Proteins in conditioned medium of vehicle-treated cultured human cells (rows 1–318 of 5406)

Medium conditioned by cultured human cells treated only with DMSO, the solvent vehicle, was collected and its proteins analysed. This is the control condition for an experiment with a small-molecule inhibitor of METTL3, the catalytic subunit of the enzyme that places N6-methyladenosine (m6A) marks on mRNA.

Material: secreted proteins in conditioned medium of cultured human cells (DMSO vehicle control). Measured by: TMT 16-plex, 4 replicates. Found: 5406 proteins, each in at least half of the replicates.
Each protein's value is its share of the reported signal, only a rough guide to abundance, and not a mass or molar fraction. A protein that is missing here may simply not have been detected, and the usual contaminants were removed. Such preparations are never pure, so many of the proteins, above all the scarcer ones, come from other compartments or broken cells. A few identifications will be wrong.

VIM: 2.5%, annotated in: cytoplasm and cytoskeleton; CTSD: 1.8%, annotated in: lysosome and melanosome; ENO1: 1.4%, annotated in: cytoplasm and cell membrane; ACTG1: 1.2%, annotated in: cytoplasm and cytoskeleton; ACTB: 1.2%, annotated in: cytoplasm and cytoskeleton; PKM: 1.2%, annotated in: cytoplasm and nucleus; PPIA: 1.1%, annotated in: cytoplasm and secreted; CCN2: 1.1%, annotated in: secreted and extracellular space; QSOX1: 1%, annotated in: Golgi and secreted; MMP1: 1%, annotated in: secreted and extracellular space; HSPA8: 1%, annotated in: cytoplasm and melanosome; IGFBP7: 0.98%, annotated in: secreted.
EEF1A1: 0.94%, annotated in: cytoplasm and nucleus; ALDOA: 0.89%, annotated in: cytoplasm and myofibril; LGALS3BP: 0.89%, annotated in: secreted and extracellular space; PLEC: 0.85%, annotated in: cytoplasm and cytoskeleton; PRDX1: 0.82%, annotated in: cytoplasm and melanosome; FLNA: 0.78%, annotated in: cytoplasm and cell cortex; FLNB: 0.71%, annotated in: cytoplasm and cell cortex; LDHA: 0.7%, annotated in: cytoplasm; MSN: 0.68%, annotated in: cell membrane and cytoplasm; CLSTN1: 0.65%, annotated in: postsynaptic cell membrane and endoplasmic reticulum; HSPA2: 0.61%, annotated in: cytoplasm and cytoskeleton; GAPDH: 0.6%, annotated in: cytoplasm and cytosol.
EEF1A2: 0.59%, annotated in: endoplasmic reticulum; HSPA5: 0.56%, annotated in: endoplasmic reticulum and melanosome; YWHAE: 0.52%, annotated in: nucleus and cytoplasm; NME2: 0.52%, annotated in: cytoplasm and cell projection; ACTBL2: 0.51%, annotated in: cytoplasm and cytoskeleton; HSPA1A: 0.5%, annotated in: cytoplasm and nucleus; SERPINE1: 0.5%, annotated in: secreted; THBS1: 0.47%, annotated in: secreted and cell surface; TIMP1: 0.47%, annotated in: secreted; ANXA2: 0.45%, annotated in: secreted and extracellular space; PLAT: 0.42%, annotated in: secreted and extracellular space; PFN1: 0.42%, annotated in: cytoplasm and cytoskeleton.
NME1: 0.41%, annotated in: cytoplasm and nucleus; EZR: 0.41%, annotated in: apical cell membrane and cell projection; LOXL2: 0.4%, annotated in: secreted and extracellular space; POTEF: 0.39%, annotated in: cytoplasm and cell cortex; HSPA1L: 0.39%; YWHAZ: 0.39%, annotated in: cytoplasm and melanosome; FLNC: 0.38%, annotated in: cytoplasm and membrane; ACTN4: 0.38%, annotated in: nucleus and cytoplasm; LMNA: 0.38%, annotated in: nucleus and nucleoplasm; PLAU: 0.37%, annotated in: secreted; CCN1: 0.37%, annotated in: secreted; IGFBP4: 0.37%, annotated in: secreted.
S100A6: 0.36%, annotated in: nucleus and cytoplasm; CST3: 0.35%, annotated in: secreted; HNRNPA2B1: 0.35%, annotated in: nucleus and nucleoplasm; GDI2: 0.34%, annotated in: cytoplasm and membrane; YWHAB: 0.34%, annotated in: cytoplasm and melanosome; YWHAQ: 0.32%, annotated in: cytoplasm; ACTN1: 0.32%, annotated in: cytoplasm and cytoskeleton; YWHAG: 0.32%, annotated in: cytoplasm and cytosol; PRDX2: 0.32%, annotated in: cytoplasm; PGK1: 0.31%, annotated in: cytoplasm and cytosol; TUBA1A: 0.31%, annotated in: cytoplasm and cytoskeleton; TUBA1C: 0.31%, annotated in: cytoplasm and cytoskeleton.
LDHB: 0.3%, annotated in: cytoplasm and mitochondrion; FN1: 0.3%, annotated in: secreted and extracellular space; LGALS1: 0.3%, annotated in: secreted and extracellular space; TUBB: 0.3%, annotated in: cytoplasm and cytoskeleton; ALDOC: 0.29%; EEF2: 0.28%, annotated in: cytoplasm and nucleus; SFN: 0.28%, annotated in: cytoplasm and nucleus; AKR1B1: 0.28%, annotated in: cytoplasm; C3: 0.28%, annotated in: secreted and cell surface; TUBB4B: 0.28%, annotated in: cytoplasm and cytoskeleton; YWHAH: 0.28%; TUBB2A: 0.27%, annotated in: cytoplasm and cytoskeleton.
KRT8: 0.27%, annotated in: cytoplasm and nucleus; POTEJ: 0.26%; POTEI: 0.26%; CLTC: 0.25%, annotated in: cytoplasmic vesicle membrane and membrane; TPI1: 0.24%, annotated in: cytoplasm; PRDX4: 0.24%, annotated in: cytoplasm and endoplasmic reticulum; GPI: 0.24%, annotated in: cytoplasm and secreted; HNRNPA1: 0.24%, annotated in: nucleus and cytoplasm; VCP: 0.24%, annotated in: cytoplasm and cytosol; TIMP2: 0.24%, annotated in: secreted; PDIA3: 0.23%, annotated in: endoplasmic reticulum and melanosome; EEF1G: 0.23%.
HSPA4: 0.23%, annotated in: cytoplasm; KRT18: 0.23%, annotated in: nucleus and cytoplasm; VCL: 0.23%, annotated in: cell membrane and cell junction; RDX: 0.23%, annotated in: cell membrane and cytoplasm; TUBA4A: 0.22%, annotated in: cytoplasm and cytoskeleton; NME2P1: 0.22%; IGF2R: 0.22%, annotated in: Golgi and endosome membrane; TKT: 0.21%; CTSZ: 0.21%, annotated in: lysosome; PGAM1: 0.21%; POTEKP: 0.2%, annotated in: cytoplasm and cytoskeleton; RPS27A: 0.2%, annotated in: cytoplasm and nucleus.
TPM4: 0.2%, annotated in: cytoplasm and cytoskeleton; TNC: 0.2%, annotated in: secreted and extracellular space; PPIB: 0.2%, annotated in: virion and endoplasmic reticulum; PTX3: 0.19%, annotated in: secreted; AHNAK: 0.19%, annotated in: nucleus; SPTAN1: 0.19%, annotated in: cytoplasm and cytoskeleton; ALCAM: 0.19%, annotated in: cell membrane and cell projection; EIF5A: 0.19%, annotated in: cytoplasm and nucleus; KRT19: 0.19%; HSPA9: 0.19%, annotated in: mitochondrion and nucleus; NAMPT: 0.19%, annotated in: nucleus and cytoplasm; EIF4A1: 0.19%, annotated in: cytoplasm and perinuclear region.
TUBB3: 0.18%, annotated in: cytoplasm and cytoskeleton; HNRNPA1L3: 0.18%; KRT7: 0.18%, annotated in: cytoplasm; SEMA7A: 0.18%, annotated in: cell membrane; HNRNPA1L2: 0.17%, annotated in: nucleus and cytoplasm; SPTBN1: 0.17%, annotated in: cytoplasm and cytoskeleton; TPT1: 0.17%, annotated in: cytoplasm; STIP1: 0.17%, annotated in: cytoplasm and nucleus; NPC2: 0.17%, annotated in: secreted and endoplasmic reticulum; MDH1: 0.17%, annotated in: cytoplasm and cytosol; TARS1: 0.17%, annotated in: cytoplasm; TLN1: 0.16%, annotated in: cell projection and ruffle membrane.
PHKA1: 0.16%, annotated in: cell membrane; TFRC: 0.16%, annotated in: cell membrane and melanosome; PGM1: 0.16%, annotated in: cytoplasm; CLIC1: 0.15%, annotated in: nucleus and cytoplasm; WDR1: 0.15%, annotated in: cytoplasm and cytoskeleton; FASN: 0.15%, annotated in: cytoplasm and melanosome; TPM3: 0.15%, annotated in: cytoplasm and cytoskeleton; TUBB8: 0.14%, annotated in: cytoplasm and cytoskeleton; EIF5A2: 0.14%, annotated in: cytoplasm and nucleus; DYNC1H1: 0.14%, annotated in: cytoplasm and cytoskeleton; IGFBP1: 0.14%, annotated in: secreted; PLS3: 0.14%, annotated in: cytoplasm.
COL6A1: 0.14%, annotated in: secreted and extracellular space; COTL1: 0.14%, annotated in: cytoplasm and cytoskeleton; P4HB: 0.14%, annotated in: endoplasmic reticulum and melanosome; CFL1: 0.14%, annotated in: nucleus and cytoplasm; STMN1: 0.13%, annotated in: cytoplasm and cytoskeleton; PXDN: 0.13%, annotated in: secreted and extracellular space; PGAM4: 0.13%; ARHGDIA: 0.13%, annotated in: cytoplasm; FSTL1: 0.13%, annotated in: secreted; GARS1: 0.13%, annotated in: cytoplasm and cell projection; IQGAP1: 0.13%, annotated in: cell membrane and nucleus; ECM1: 0.13%, annotated in: secreted and extracellular space.
GSS: 0.13%; MYH9: 0.12%, annotated in: cytoplasm and cytoskeleton; AGRN: 0.12%, annotated in: secreted and extracellular space; HK1: 0.12%, annotated in: mitochondrion and cytoplasm; HEXB: 0.12%, annotated in: lysosome and cytoplasmic vesicle; CRIM1: 0.12%, annotated in: secreted and cell membrane; EIF4A2: 0.12%; HSPH1: 0.12%, annotated in: cytoplasm; DDB1: 0.12%, annotated in: cytoplasm and nucleus; CALM1: 0.12%, annotated in: cytoplasm and cytoskeleton; LAMA5: 0.12%, annotated in: secreted and extracellular space; PRDX6: 0.12%, annotated in: cytoplasm and lysosome.
MYOF: 0.12%, annotated in: cell membrane and nucleus; CCT8: 0.12%, annotated in: cytoplasm and cytoskeleton; RRBP1: 0.11%, annotated in: endoplasmic reticulum; GSTO1: 0.11%, annotated in: cytoplasm and cytosol; SOD1: 0.11%, annotated in: cytoplasm and nucleus; ACLY: 0.11%, annotated in: cytoplasm and cytosol; ANXA1: 0.11%, annotated in: nucleus and cytoplasm; MDH2: 0.11%, annotated in: mitochondrion; G6PD: 0.11%, annotated in: cytoplasm and cytosol; GDI1: 0.11%, annotated in: cytoplasm and Golgi; CSF1: 0.11%, annotated in: cell membrane and secreted; SYNCRIP: 0.11%, annotated in: cytoplasm and microsome.
HSP90AB1: 0.11%, annotated in: cytoplasm and melanosome; S100A4: 0.11%, annotated in: secreted and nucleus; LAMB2: 0.1%, annotated in: secreted and extracellular space; HSPD1: 0.1%, annotated in: mitochondrion; XRCC6: 0.1%, annotated in: nucleus and chromosome; SFPQ: 0.1%, annotated in: nucleus and cytoplasm; PNP: 0.1%, annotated in: cytoplasm; B2M: 0.1%, annotated in: secreted and cell surface; HSP90AA1: 0.1%, annotated in: nucleus and cytoplasm; CST1: 0.098%, annotated in: secreted; HSP90B1: 0.098%, annotated in: endoplasmic reticulum and sarcoplasmic reticulum lumen; CFB: 0.098%, annotated in: secreted and cell surface.
LAMC2: 0.097%, annotated in: secreted and extracellular space; AXL: 0.095%, annotated in: cell membrane; UBE2V1: 0.095%, annotated in: nucleus; FSCN1: 0.094%, annotated in: cytoplasm and cytosol; DDX39A: 0.094%, annotated in: nucleus and cytoplasm; LAMP1: 0.094%, annotated in: lysosome and endosome membrane; GSN: 0.094%, annotated in: cytoplasm and cytoskeleton; CFAP100: 0.093%, annotated in: cytoplasm and cytoskeleton; DDX39B: 0.093%, annotated in: nucleus and cytoplasm; LASP1: 0.093%, annotated in: cytoplasm and cell cortex; PLOD3: 0.093%, annotated in: rough endoplasmic reticulum and endoplasmic reticulum; ENO3: 0.092%, annotated in: cytoplasm.
CALU: 0.091%, annotated in: endoplasmic reticulum and Golgi; RPS12: 0.091%, annotated in: cytoplasm and nucleus; HSPA13: 0.089%, annotated in: microsome and endoplasmic reticulum; TXN: 0.088%, annotated in: nucleus and cytoplasm; HEXA: 0.088%, annotated in: lysosome; CCN3: 0.088%, annotated in: secreted and cytoplasm; TUBB6: 0.087%, annotated in: cytoplasm and cytoskeleton; GGH: 0.086%, annotated in: secreted and extracellular space; CCT3: 0.086%, annotated in: cytoplasm; PA2G4: 0.084%, annotated in: cytoplasm and nucleus; LDLR: 0.083%, annotated in: cell membrane and membrane; ACTR3: 0.082%, annotated in: cytoplasm and cytoskeleton.
L1CAM: 0.082%, annotated in: cell membrane and cell projection; PYGB: 0.081%; PLOD1: 0.08%, annotated in: rough endoplasmic reticulum membrane; CST4: 0.08%, annotated in: secreted; PABPC1: 0.079%, annotated in: cytoplasm and stress granule; JAG1: 0.079%, annotated in: membrane and cell membrane; HYOU1: 0.079%, annotated in: endoplasmic reticulum; KTN1: 0.079%, annotated in: endoplasmic reticulum; NUCB1: 0.078%, annotated in: Golgi and cytoplasm; CTSC: 0.078%, annotated in: lysosome; CSE1L: 0.078%, annotated in: cytoplasm and nucleus; ITGB1: 0.077%, annotated in: cell membrane and cell projection.
TCP1: 0.077%, annotated in: cytoplasm and cytosol; APP: 0.077%, annotated in: cell membrane and membrane; HNRNPK: 0.076%, annotated in: cytoplasm and nucleus; PDCD6IP: 0.076%, annotated in: cytoplasm and cytosol; TPM1: 0.076%, annotated in: cytoplasm and cytoskeleton; PCNA: 0.075%, annotated in: nucleus; NRP1: 0.075%, annotated in: secreted and mitochondrion; ATP1A1: 0.075%, annotated in: cell membrane and basolateral cell membrane; AKR1C1: 0.074%, annotated in: cytoplasm and cytosol; CD55: 0.074%, annotated in: cell membrane and secreted; DPYSL2: 0.074%, annotated in: cytoplasm and cytosol; NCL: 0.074%, annotated in: nucleus and nucleolus.
TALDO1: 0.073%, annotated in: nucleus and cytoplasm; SND1: 0.073%, annotated in: cytoplasm and nucleus; SERPINB6: 0.073%, annotated in: cytoplasm; BLMH: 0.072%, annotated in: cytoplasm and cytoplasmic granule; PLOD2: 0.072%, annotated in: rough endoplasmic reticulum membrane; HARS1: 0.072%, annotated in: cytoplasm; LAMC1: 0.071%, annotated in: secreted and extracellular space; HSPE1: 0.071%, annotated in: mitochondrion; TGM2: 0.071%, annotated in: cytoplasm and cytosol; CALR: 0.071%, annotated in: endoplasmic reticulum and cytoplasm; CAP1: 0.07%, annotated in: cell membrane; AHCY: 0.07%, annotated in: cytoplasm and melanosome.
GAPDHS: 0.069%, annotated in: cytoplasm; FTH1: 0.069%, annotated in: cytoplasm and lysosome; FBN1: 0.069%, annotated in: secreted and extracellular space; NONO: 0.069%, annotated in: nucleus and nucleolus; NARS1: 0.068%, annotated in: cytoplasm; APLP2: 0.067%, annotated in: cell membrane and nucleus; GANAB: 0.067%, annotated in: endoplasmic reticulum and Golgi; HNRNPR: 0.067%, annotated in: nucleus and microsome; ILF3: 0.067%, annotated in: nucleus and nucleolus; PRKDC: 0.066%, annotated in: nucleus and nucleolus; APEX1: 0.066%, annotated in: nucleus and nucleolus; LAP3: 0.065%, annotated in: cytoplasm.
RBMX: 0.065%, annotated in: nucleus; CAPG: 0.065%, annotated in: nucleus and cytoplasm; IPO5: 0.065%, annotated in: cytoplasm and nucleus; RARS1: 0.065%, annotated in: cytoplasm and cytosol; UBE2V2: 0.065%; GOT2: 0.065%, annotated in: mitochondrion and cell membrane; UBA1: 0.064%, annotated in: cytoplasm and mitochondrion; PLS1: 0.064%, annotated in: cytoplasm and cell projection; CFL2: 0.064%, annotated in: nucleus and cytoplasm; RAB1A: 0.064%, annotated in: Golgi and endoplasmic reticulum; PARK7: 0.064%, annotated in: cell membrane and cytoplasm; CCT7: 0.063%, annotated in: cytoplasm.
NPEPPS: 0.063%, annotated in: cytoplasm and cytosol; AKR1C3: 0.063%, annotated in: cytoplasm; MAN2A1: 0.063%, annotated in: Golgi; CCT4: 0.063%, annotated in: cytoplasm and melanosome; ANXA6: 0.063%, annotated in: cytoplasm and melanosome; IDI1: 0.062%, annotated in: peroxisome; CTTN: 0.061%, annotated in: cytoplasm and cytoskeleton; TBCA: 0.061%, annotated in: cytoplasm and cytoskeleton; ETF1: 0.061%, annotated in: cytoplasm; GOT1: 0.061%, annotated in: cytoplasm; TUBB1: 0.061%, annotated in: cytoplasm and cytoskeleton; CD44: 0.06%, annotated in: cell membrane and cell projection.
LRPPRC: 0.06%, annotated in: mitochondrion and nucleus; FKBP4: 0.059%, annotated in: cytoplasm and cytosol; PEBP1: 0.059%, annotated in: cytoplasm; NIBAN2: 0.059%, annotated in: cytoplasm and cytosol; LMAN2: 0.059%, annotated in: endoplasmic reticulum and Golgi; PSMD2: 0.058%; GBA1: 0.058%, annotated in: lysosome; EGFR: 0.058%, annotated in: cell membrane and endoplasmic reticulum; FTL: 0.058%, annotated in: cytoplasmic vesicle and autophagosome; ANXA5: 0.058%; PKLR: 0.058%; RAB1B: 0.058%, annotated in: cytoplasm and membrane.
ARCN1: 0.057%, annotated in: cytoplasm and Golgi; WARS1: 0.057%, annotated in: cytoplasm; TAGLN2: 0.057%; KHSRP: 0.056%, annotated in: nucleus and cytoplasm; H2BC13: 0.056%, annotated in: nucleus and chromosome; ATP5F1A: 0.055%, annotated in: mitochondrion and cell membrane; PSMA7: 0.055%, annotated in: cytoplasm and nucleus; RACK1: 0.055%, annotated in: cell membrane and cytoplasm; SOD2: 0.055%, annotated in: mitochondrion; LMNB1: 0.055%, annotated in: nucleus; FH: 0.054%, annotated in: mitochondrion and cytoplasm; PRKCSH: 0.054%, annotated in: endoplasmic reticulum.
ACTR2: 0.054%, annotated in: cytoplasm and cytoskeleton; TGFBI: 0.053%, annotated in: secreted and extracellular space; HSPG2: 0.053%, annotated in: secreted and extracellular space; ARPC2: 0.053%, annotated in: cytoplasm and cytoskeleton; UGP2: 0.053%, annotated in: cytoplasm; ACTN3: 0.053%; KPNB1: 0.053%, annotated in: cytoplasm and nucleus; HNRNPU: 0.052%, annotated in: nucleus and chromosome; CLTCL1: 0.052%, annotated in: cytoplasmic vesicle membrane and membrane; NPM1: 0.052%, annotated in: nucleus and nucleolus; PSAP: 0.052%, annotated in: lysosome and secreted; ITGA2: 0.052%, annotated in: membrane.
SERPINB1: 0.051%, annotated in: secreted and cytoplasm; LMNB2: 0.051%, annotated in: nucleus; NUDC: 0.051%, annotated in: cytoplasm and cytoskeleton; PROS1: 0.051%, annotated in: secreted; ITGA3: 0.051%, annotated in: cell membrane and cell projection; GNS: 0.051%, annotated in: lysosome.

Classic secreted and extracellular-matrix proteins such as cathepsin D, CCN2, QSOX1, MMP1, IGFBP7, SERPINE1, THBS1, TIMP1, PLAT and PLAU rank near the top. They sit alongside abundant cytoplasmic proteins such as vimentin, enolase and actins, which commonly reach culture medium through vesicles or from dying cells.